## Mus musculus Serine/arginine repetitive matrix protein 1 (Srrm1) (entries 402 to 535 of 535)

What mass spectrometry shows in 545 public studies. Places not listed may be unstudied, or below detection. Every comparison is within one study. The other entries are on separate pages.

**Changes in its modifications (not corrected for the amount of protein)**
S561 and/or S563 phosphorylation (Q52KI8): TNF vs untreated, both insulin-stimulated — mouse 3T3-L1 adipocytes differentiated in culture — 2.4x lower (n=4)
S561 and/or S563 phosphorylation (Q52KI8): antimycin A vs untreated, both insulin-stimulated — mouse 3T3-L1 adipocytes differentiated in culture — 1.7x higher (n=4)
S572 and/or S574 phosphorylation (Q52KI8): ErbB2 knock-in with ERRα knockout vs wild type — hearts of 15-week-old male FVB mice — 1.8x higher (n=5)
S591 and/or T593 phosphorylation (Q52KI8): TNF vs untreated, both insulin-stimulated — mouse 3T3-L1 adipocytes differentiated in culture — 2.1x lower (n=4)
S591 and/or T593 phosphorylation (Q52KI8): antimycin A vs untreated, both insulin-stimulated — mouse 3T3-L1 adipocytes differentiated in culture — 1.8x higher (n=4)
S609 and/or S611 phosphorylation (Q52KI8): 32 °C vs 37 °C, both in 350 mOsm/l medium — quiescent primary lung fibroblasts from mice, grown to confluence in culture — 1.9x lower (n=2)
S616 phosphorylation (Q52KI8): TNF vs untreated, both insulin-stimulated — mouse 3T3-L1 adipocytes differentiated in culture — 2.4x lower (n=4)
S616 phosphorylation (Q52KI8): antimycin A vs untreated, both insulin-stimulated — mouse 3T3-L1 adipocytes differentiated in culture — 1.9x higher (n=4)
S616 phosphorylation (Q52KI8): ErbB2 knock-in with ERRα knockout vs wild type — hearts of 15-week-old male FVB mice — quantified only in Wild type (n=5)
S624 phosphorylation (Q52KI8): TNF vs untreated, both insulin-stimulated — mouse 3T3-L1 adipocytes differentiated in culture — 2.8x lower (n=4)
S624 phosphorylation (Q52KI8): antimycin A vs untreated, both insulin-stimulated — mouse 3T3-L1 adipocytes differentiated in culture — 1.8x higher (n=4)
S624 phosphorylation (Q52KI8): MEK inhibitor vs DMSO — mouse Ba/F3 pro-B cells expressing JAK2 V617F — 1.5x higher (n=4)
S626 phosphorylation (Q52KI8): TNF vs untreated, both insulin-stimulated — mouse 3T3-L1 adipocytes differentiated in culture — 2.8x lower (n=4)
S626 phosphorylation (Q52KI8): antimycin A vs untreated, both insulin-stimulated — mouse 3T3-L1 adipocytes differentiated in culture — 1.8x higher (n=4)
S645 phosphorylation (Q52KI8): Ybx1 shRNA knockdown vs non-targeting shRNA — mouse Ba/F3 pro-B cells expressing JAK2 V617F — 1.6x higher (n=4)
S645 and/or S647 phosphorylation (Q52KI8): TNF vs untreated, both insulin-stimulated — mouse 3T3-L1 adipocytes differentiated in culture — 3.2x lower (n=4)
S645 and/or S647 phosphorylation (Q52KI8): antimycin A vs untreated, both insulin-stimulated — mouse 3T3-L1 adipocytes differentiated in culture — 2x higher (n=4)
S645 and/or S647 phosphorylation (Q52KI8): hepatocyte Lkb1 knockout vs wild type, fasted — liver of adult male fasted mice with inducible hepatocyte-specific Lkb1 deletion or Cre-negative Lkb1 flox littermate controls — 4.4x lower (n=4)
S647 phosphorylation (Q52KI8): Ybx1 shRNA knockdown vs non-targeting shRNA — mouse Ba/F3 pro-B cells expressing JAK2 V617F — 1.7x higher (n=4)
S655 phosphorylation (Q52KI8): JAK2 V617F vs wild-type JAK2, both untreated — mouse Ba/F3 pro-B cells expressing JAK2 — 4.3x lower (n=4)
S655 phosphorylation (Q52KI8): EPO vs untreated, wild-type JAK2 — mouse Ba/F3 pro-B cells expressing JAK2 — 5.4x lower (n=4)
S657 phosphorylation (Q52KI8): JAK2 V617F vs wild-type JAK2, both untreated — mouse Ba/F3 pro-B cells expressing JAK2 — 3.9x lower (n=4)
S657 phosphorylation (Q52KI8): EPO vs untreated, wild-type JAK2 — mouse Ba/F3 pro-B cells expressing JAK2 — 2.9x lower (n=4)
S664 phosphorylation (Q52KI8): JAK2 V617F vs wild-type JAK2, both untreated — mouse Ba/F3 pro-B cells expressing JAK2 — 10x lower (n=4)
S664 phosphorylation (Q52KI8): EPO vs untreated, wild-type JAK2 — mouse Ba/F3 pro-B cells expressing JAK2 — 6.7x lower (n=4)
S664 phosphorylation (Q52KI8): MEK inhibitor vs DMSO — mouse Ba/F3 pro-B cells expressing JAK2 V617F — 1.9x higher (n=4)
S664 phosphorylation (Q52KI8): 32 °C vs 37 °C, both in 350 mOsm/l medium — quiescent primary lung fibroblasts from mice, grown to confluence in culture — 1.8x lower (n=2)
S672 phosphorylation (Q52KI8): TNF vs untreated, both insulin-stimulated — mouse 3T3-L1 adipocytes differentiated in culture — 1.6x lower (n=4)
S672 phosphorylation (Q52KI8): antimycin A vs untreated, both insulin-stimulated — mouse 3T3-L1 adipocytes differentiated in culture — 1.6x higher (n=4)
S672 phosphorylation (Q52KI8): 450 mOsm/l medium vs 350 mOsm/l control, both at 37 °C — quiescent primary lung fibroblasts from mice, grown to confluence in culture — 1.3x higher (n=2)
S672 phosphorylation (Q52KI8): 32 °C vs 37 °C, both in 350 mOsm/l medium — quiescent primary lung fibroblasts from mice, grown to confluence in culture — 1.7x lower (n=2)
S672 phosphorylation (Q52KI8): low dose SKF vs vehicle — striatum of mice — 2.6x higher (n=4)
S674 phosphorylation (Q52KI8): TNF vs untreated, both insulin-stimulated — mouse 3T3-L1 adipocytes differentiated in culture — 2.3x lower (n=4)
S674 phosphorylation (Q52KI8): antimycin A vs untreated, both insulin-stimulated — mouse 3T3-L1 adipocytes differentiated in culture — 2.2x higher (n=4)
S702 phosphorylation (Q52KI8): JAK2 V617F vs wild-type JAK2, both untreated — mouse Ba/F3 pro-B cells expressing JAK2 — 11x higher (n=4)
S702 phosphorylation (Q52KI8): EPO vs untreated, wild-type JAK2 — mouse Ba/F3 pro-B cells expressing JAK2 — 6.8x higher (n=4)
S704 phosphorylation (Q52KI8): JAK2 V617F vs wild-type JAK2, both untreated — mouse Ba/F3 pro-B cells expressing JAK2 — quantified only in V617F untreated (n=4)
S704 phosphorylation (Q52KI8): EPO vs untreated, wild-type JAK2 — mouse Ba/F3 pro-B cells expressing JAK2 — quantified only in WT EPO (n=4)
S713 phosphorylation (Q52KI8): dexamethasone vs untreated, both unstimulated — mouse 3T3-L1 adipocytes differentiated in culture — 2.3x higher (n=4)
S713 phosphorylation (Q52KI8): Ybx1 shRNA knockdown vs non-targeting shRNA — mouse Ba/F3 pro-B cells expressing JAK2 V617F — quantified only in shNT control (n=4)
S714 phosphorylation (Q52KI8): TNF vs untreated, both insulin-stimulated — mouse 3T3-L1 adipocytes differentiated in culture — 2.5x lower (n=4)
S714 phosphorylation (Q52KI8): antimycin A vs untreated, both insulin-stimulated — mouse 3T3-L1 adipocytes differentiated in culture — 1.8x higher (n=4)
S723 phosphorylation (Q52KI8): TNF vs untreated, both insulin-stimulated — mouse 3T3-L1 adipocytes differentiated in culture — 5.4x lower (n=4)
S723 phosphorylation (Q52KI8): MEK inhibitor vs DMSO — mouse Ba/F3 pro-B cells expressing JAK2 V617F — 2.9x higher (n=4)
S725 phosphorylation (Q52KI8): MEK inhibitor vs DMSO — mouse Ba/F3 pro-B cells expressing JAK2 V617F — 1.6x higher (n=4)
S731 phosphorylation (Q52KI8): JAK2 V617F vs wild-type JAK2, both untreated — mouse Ba/F3 pro-B cells expressing JAK2 — 1.6x higher (n=4)
S731 and/or S733 phosphorylation (Q52KI8): TNF vs untreated, both insulin-stimulated — mouse 3T3-L1 adipocytes differentiated in culture — 2.1x lower (n=4)
S731 and/or S733 phosphorylation (Q52KI8): antimycin A vs untreated, both insulin-stimulated — mouse 3T3-L1 adipocytes differentiated in culture — 2x higher (n=4)
S733 phosphorylation (Q52KI8): JAK2 V617F vs wild-type JAK2, both untreated — mouse Ba/F3 pro-B cells expressing JAK2 — 1.5x higher (n=4)
S733 phosphorylation (Q52KI8): ruxolitinib and EPO vs EPO alone, wild-type JAK2 — mouse Ba/F3 pro-B cells expressing JAK2 — 2.6x higher (n=4)
S733 phosphorylation (Q52KI8): ErbB2 knock-in with ERRα knockout vs wild type — hearts of 15-week-old male FVB mice — 2.7x lower (n=5)
S743 phosphorylation (Q52KI8): 32 °C vs 37 °C, both in 350 mOsm/l medium — quiescent primary lung fibroblasts from mice, grown to confluence in culture — 2.2x lower (n=2)
S779 phosphorylation (Q52KI8): TNF vs untreated, both insulin-stimulated — mouse 3T3-L1 adipocytes differentiated in culture — 2.1x lower (n=4)
S779 phosphorylation (Q52KI8): antimycin A vs untreated, both insulin-stimulated — mouse 3T3-L1 adipocytes differentiated in culture — 1.9x higher (n=4)
S779 phosphorylation (Q52KI8): MEK inhibitor vs DMSO — mouse Ba/F3 pro-B cells expressing JAK2 V617F — 2.9x higher (n=4)
S779 phosphorylation (Q52KI8): 4OHT induction of cRAF-ErT2 (2 h) vs non-induced, both with DMSO — Erk1-knockout, Erk2-null mouse embryonic stem cells expressing analogue-sensitive Erk2 Q103A and inducible cRAF-ErT2 — 1.4x lower (n=3)
S779 phosphorylation (Q52KI8): hepatocyte Lkb1 knockout vs wild type, fasted — liver of adult male fasted mice with inducible hepatocyte-specific Lkb1 deletion or Cre-negative Lkb1 flox littermate controls — 7.8x lower (n=4)
S781 phosphorylation (Q52KI8): TNF vs untreated, both insulin-stimulated — mouse 3T3-L1 adipocytes differentiated in culture — 2x lower (n=4)
S781 phosphorylation (Q52KI8): antimycin A vs untreated, both insulin-stimulated — mouse 3T3-L1 adipocytes differentiated in culture — 1.9x higher (n=4)
S781 phosphorylation (Q52KI8): hepatocyte Lkb1 knockout vs wild type, fasted — liver of adult male fasted mice with inducible hepatocyte-specific Lkb1 deletion or Cre-negative Lkb1 flox littermate controls — 6.5x lower (n=4)
S781 phosphorylation (Q52KI8): BVD-523 vs no inhibitor, Erk1 R84S, day 3 — mouse NIH3T3 cell clones stably expressing human Erk1 — 1.7x higher (n=3)
S784 phosphorylation (Q52KI8): insulin (100 nM, 10 min) vs no insulin, in control cells — mouse 3T3-L1 adipocytes differentiated in culture — 3.1x lower (n=6)
S784 phosphorylation (Q52KI8): insulin (100 nM, 10 min) vs no insulin, in dexamethasone-treated cells — mouse 3T3-L1 adipocytes differentiated in culture — 1.7x lower (n=4)
S784 phosphorylation (Q52KI8): insulin (100 nM, 10 min) vs no insulin, in TNF-treated cells — mouse 3T3-L1 adipocytes differentiated in culture — 2.5x lower (n=4)
S784 phosphorylation (Q52KI8): insulin (100 nM, 10 min) vs no insulin, in antimycin A-treated cells — mouse 3T3-L1 adipocytes differentiated in culture — 2.5x lower (n=4)
S784 phosphorylation (Q52KI8): TNF vs untreated, both insulin-stimulated — mouse 3T3-L1 adipocytes differentiated in culture — 1.8x higher (n=4)
S784 phosphorylation (Q52KI8): Ybx1 shRNA knockdown vs non-targeting shRNA — mouse Ba/F3 pro-B cells expressing JAK2 V617F — 2.5x higher (n=4)
S784 phosphorylation (Q52KI8): 4OHT induction of cRAF-ErT2 (2 h) vs non-induced, both with DMSO — Erk1-knockout, Erk2-null mouse embryonic stem cells expressing analogue-sensitive Erk2 Q103A and inducible cRAF-ErT2 — 1.8x lower (n=3)
S784 phosphorylation (Q52KI8): 1-NM-PP1 vs DMSO pretreatment, both with 4OHT induction — Erk1-knockout, Erk2-null mouse embryonic stem cells expressing analogue-sensitive Erk2 Q103A and inducible cRAF-ErT2 — 1.5x higher (n=3)
S791 phosphorylation (Q52KI8): dexamethasone vs untreated, both insulin-stimulated — mouse 3T3-L1 adipocytes differentiated in culture — 5.1x higher (n=4)
S791 phosphorylation (Q52KI8): antimycin A vs untreated, both insulin-stimulated — mouse 3T3-L1 adipocytes differentiated in culture — 3.9x higher (n=4)
S793 phosphorylation (Q52KI8): dexamethasone vs untreated, both insulin-stimulated — mouse 3T3-L1 adipocytes differentiated in culture — 1.6x higher (n=4)
S793 phosphorylation (Q52KI8): dexamethasone vs untreated, both unstimulated — mouse 3T3-L1 adipocytes differentiated in culture — 1.7x higher (n=4)
S793 phosphorylation (Q52KI8): Ybx1 shRNA knockdown vs non-targeting shRNA — mouse Ba/F3 pro-B cells expressing JAK2 V617F — 2.1x higher (n=4)
S793 phosphorylation (Q52KI8): quizartinib (24 h) vs untreated — mouse Ba/F3 cells expressing FLT3-ITD with the insertion in the juxtamembrane domain — 1.8x higher (n=4)
S793 phosphorylation (Q52KI8): 4OHT induction of cRAF-ErT2 (2 h) vs non-induced, both with DMSO — Erk1-knockout, Erk2-null mouse embryonic stem cells expressing analogue-sensitive Erk2 Q103A and inducible cRAF-ErT2 — 1.7x lower (n=3)
S795 phosphorylation (Q52KI8): TNF vs untreated, both insulin-stimulated — mouse 3T3-L1 adipocytes differentiated in culture — 1.9x lower (n=4)
S795 phosphorylation (Q52KI8): Ybx1 shRNA knockdown vs non-targeting shRNA — mouse Ba/F3 pro-B cells expressing JAK2 V617F — 1.5x higher (n=4)
S795 phosphorylation (Q52KI8): day 3 vs day 1 after plating, Erk1 R84H — mouse NIH3T3 cell clones stably expressing human Erk1 — 4.2x higher (n=3)
S795 phosphorylation (Q52KI8): BVD-523 vs no inhibitor, Erk1 R84S, day 3 — mouse NIH3T3 cell clones stably expressing human Erk1 — 2.6x higher (n=3)
S797 phosphorylation (Q52KI8): TNF vs untreated, both insulin-stimulated — mouse 3T3-L1 adipocytes differentiated in culture — 1.9x lower (n=4)
S797 phosphorylation (Q52KI8): Ybx1 shRNA knockdown vs non-targeting shRNA — mouse Ba/F3 pro-B cells expressing JAK2 V617F — 1.6x higher (n=4)
S797 phosphorylation (Q52KI8): BVD-523 vs no inhibitor, wild-type Erk1, day 3 — mouse NIH3T3 cell clones stably expressing human Erk1 — 3x higher (n=3)
S810 phosphorylation (Q52KI8): EPO vs untreated, wild-type JAK2 — mouse Ba/F3 pro-B cells expressing JAK2 — 1.9x higher (n=4)
S810 phosphorylation (Q52KI8): ruxolitinib and EPO vs EPO alone, wild-type JAK2 — mouse Ba/F3 pro-B cells expressing JAK2 — 1.5x lower (n=4)
S810 and/or S822 phosphorylation (Q52KI8): TNF vs untreated, both insulin-stimulated — mouse 3T3-L1 adipocytes differentiated in culture — 2.6x lower (n=4)
S810 and/or S822 phosphorylation (Q52KI8): antimycin A vs untreated, both insulin-stimulated — mouse 3T3-L1 adipocytes differentiated in culture — 1.8x higher (n=4)
S810 and/or S822 phosphorylation (Q52KI8): dexamethasone vs untreated, both unstimulated — mouse 3T3-L1 adipocytes differentiated in culture — 1.9x higher (n=4)
S814 phosphorylation (Q52KI8): JAK2 V617F vs wild-type JAK2, both untreated — mouse Ba/F3 pro-B cells expressing JAK2 — 1.6x lower (n=4)
S814 phosphorylation (Q52KI8): ruxolitinib and EPO vs EPO alone, wild-type JAK2 — mouse Ba/F3 pro-B cells expressing JAK2 — 1.9x higher (n=4)
S814 phosphorylation (Q52KI8): etoposide (0.5 µM, 4 h) vs untreated — mouse embryonic stem cells grown in SILAC medium — 6.4x higher (n=2)
S816 phosphorylation (Q52KI8): TNF vs untreated, both insulin-stimulated — mouse 3T3-L1 adipocytes differentiated in culture — 2.5x lower (n=4)
S816 phosphorylation (Q52KI8): antimycin A vs untreated, both insulin-stimulated — mouse 3T3-L1 adipocytes differentiated in culture — 1.9x higher (n=4)
S816 phosphorylation (Q52KI8): dexamethasone vs untreated, both unstimulated — mouse 3T3-L1 adipocytes differentiated in culture — 1.8x higher (n=4)
S816 phosphorylation (Q52KI8): EPO vs untreated, wild-type JAK2 — mouse Ba/F3 pro-B cells expressing JAK2 — 1.9x higher (n=4)
S816 phosphorylation (Q52KI8): ruxolitinib and EPO vs EPO alone, wild-type JAK2 — mouse Ba/F3 pro-B cells expressing JAK2 — 1.5x lower (n=4)
S832 phosphorylation (Q52KI8): TNF vs untreated, both insulin-stimulated — mouse 3T3-L1 adipocytes differentiated in culture — 1.8x lower (n=4)
S832 phosphorylation (Q52KI8): antimycin A vs untreated, both insulin-stimulated — mouse 3T3-L1 adipocytes differentiated in culture — 1.5x higher (n=4)
S836 phosphorylation (Q52KI8): Ybx1 shRNA knockdown vs non-targeting shRNA — mouse Ba/F3 pro-B cells expressing JAK2 V617F — 2.2x higher (n=4)
S838 phosphorylation (Q52KI8): TNF vs untreated, both insulin-stimulated — mouse 3T3-L1 adipocytes differentiated in culture — 1.9x lower (n=4)
S838 phosphorylation (Q52KI8): antimycin A vs untreated, both insulin-stimulated — mouse 3T3-L1 adipocytes differentiated in culture — 1.5x higher (n=4)
S838 phosphorylation (Q52KI8): HBSS starvation (1 h) vs fed DMEM, in ULK1-re-expressing cells — ULK1/ULK2 double knockout mouse embryonic fibroblasts — 2.5x lower (n=5)
S838 phosphorylation (Q52KI8): day 3 vs day 1 after plating, Erk1 R84H — mouse NIH3T3 cell clones stably expressing human Erk1 — 4.1x higher (n=3)
S843 phosphorylation (Q52KI8): TNF vs untreated, both insulin-stimulated — mouse 3T3-L1 adipocytes differentiated in culture — 1.9x lower (n=4)
S843 phosphorylation (Q52KI8): antimycin A vs untreated, both insulin-stimulated — mouse 3T3-L1 adipocytes differentiated in culture — 1.6x higher (n=4)
S915 phosphorylation (Q52KI8): JAK2 V617F vs wild-type JAK2, both untreated — mouse Ba/F3 pro-B cells expressing JAK2 — 1.5x higher (n=4)
S915 phosphorylation (Q52KI8): Ybx1 shRNA knockdown vs non-targeting shRNA — mouse Ba/F3 pro-B cells expressing JAK2 V617F — 1.6x higher (n=4)
T404 phosphorylation (Q52KI8): dexamethasone vs untreated, both insulin-stimulated — mouse 3T3-L1 adipocytes differentiated in culture — 1.5x higher (n=4)
T404 phosphorylation (Q52KI8): TNF vs untreated, both insulin-stimulated — mouse 3T3-L1 adipocytes differentiated in culture — 1.9x lower (n=4)
T404 phosphorylation (Q52KI8): antimycin A vs untreated, both insulin-stimulated — mouse 3T3-L1 adipocytes differentiated in culture — 2.1x higher (n=4)
T414 phosphorylation (Q52KI8): quizartinib (1.5 h) vs untreated — mouse Ba/F3 cells expressing FLT3-ITD with the insertion in the juxtamembrane domain — 3.2x lower (n=4)
T414 phosphorylation (Q52KI8): 4OHT induction of cRAF-ErT2 (2 h) vs non-induced, both with DMSO — Erk1-knockout, Erk2-null mouse embryonic stem cells expressing analogue-sensitive Erk2 Q103A and inducible cRAF-ErT2 — 2.9x higher (n=3)
T414 phosphorylation (Q52KI8): 450 mOsm/l medium vs 350 mOsm/l control, both at 37 °C — quiescent primary lung fibroblasts from mice, grown to confluence in culture — 2.3x higher (n=2)
T414 phosphorylation (Q52KI8): 32 °C vs 37 °C, both in 350 mOsm/l medium — quiescent primary lung fibroblasts from mice, grown to confluence in culture — 3.7x lower (n=2)
T600 and/or S602 phosphorylation (Q52KI8): TNF vs untreated, both insulin-stimulated — mouse 3T3-L1 adipocytes differentiated in culture — 2.4x lower (n=4)
T600 and/or S602 phosphorylation (Q52KI8): antimycin A vs untreated, both insulin-stimulated — mouse 3T3-L1 adipocytes differentiated in culture — 1.8x higher (n=4)
T633 and/or S635 phosphorylation (Q52KI8): TNF vs untreated, both insulin-stimulated — mouse 3T3-L1 adipocytes differentiated in culture — 2.2x lower (n=4)
T633 and/or S635 phosphorylation (Q52KI8): antimycin A vs untreated, both insulin-stimulated — mouse 3T3-L1 adipocytes differentiated in culture — 1.6x higher (n=4)
T666 phosphorylation (Q52KI8): JAK2 V617F vs wild-type JAK2, both untreated — mouse Ba/F3 pro-B cells expressing JAK2 — 2.6x lower (n=4)
T666 phosphorylation (Q52KI8): ruxolitinib and EPO vs EPO alone, wild-type JAK2 — mouse Ba/F3 pro-B cells expressing JAK2 — 2.6x lower (n=4)
T666 phosphorylation (Q52KI8): 4OHT induction of cRAF-ErT2 (2 h) vs non-induced, both with DMSO — Erk1-knockout, Erk2-null mouse embryonic stem cells expressing analogue-sensitive Erk2 Q103A and inducible cRAF-ErT2 — 2.8x higher (n=3)
T712 phosphorylation (Q52KI8): dexamethasone vs untreated, both unstimulated — mouse 3T3-L1 adipocytes differentiated in culture — 1.8x higher (n=4)
T712 phosphorylation (Q52KI8): ruxolitinib and EPO vs EPO alone, wild-type JAK2 — mouse Ba/F3 pro-B cells expressing JAK2 — 1.7x higher (n=4)
T745 phosphorylation (Q52KI8): 450 mOsm/l medium vs 350 mOsm/l control, both at 37 °C — quiescent primary lung fibroblasts from mice, grown to confluence in culture — 1.5x higher (n=2)
T834 phosphorylation (Q52KI8): TNF vs untreated, both insulin-stimulated — mouse 3T3-L1 adipocytes differentiated in culture — 1.6x lower (n=4)
T834 phosphorylation (Q52KI8): antimycin A vs untreated, both insulin-stimulated — mouse 3T3-L1 adipocytes differentiated in culture — 1.6x higher (n=4)
T834 phosphorylation (Q52KI8): BVD-523 vs no inhibitor, wild-type Erk1, day 3 — mouse NIH3T3 cell clones stably expressing human Erk1 — 2.6x higher (n=3)
T913 phosphorylation (Q52KI8): JAK2 V617F vs wild-type JAK2, both untreated — mouse Ba/F3 pro-B cells expressing JAK2 — 1.7x higher (n=4)
T913 phosphorylation (Q52KI8): EPO vs untreated, wild-type JAK2 — mouse Ba/F3 pro-B cells expressing JAK2 — 1.6x lower (n=4)
T913 phosphorylation (Q52KI8): ruxolitinib and EPO vs EPO alone, wild-type JAK2 — mouse Ba/F3 pro-B cells expressing JAK2 — 1.7x higher (n=4)
T913 phosphorylation (Q52KI8): Ybx1 shRNA knockdown vs non-targeting shRNA — mouse Ba/F3 pro-B cells expressing JAK2 V617F — 1.5x higher (n=4)
T913 and/or S915 phosphorylation (Q52KI8): TNF vs untreated, both insulin-stimulated — mouse 3T3-L1 adipocytes differentiated in culture — 1.6x lower (n=4)
T913 and/or S915 phosphorylation (Q52KI8): antimycin A vs untreated, both insulin-stimulated — mouse 3T3-L1 adipocytes differentiated in culture — 1.6x higher (n=4)
Y623 phosphorylation (Q52KI8): TNF vs untreated, both insulin-stimulated — mouse 3T3-L1 adipocytes differentiated in culture — 3.5x lower (n=4)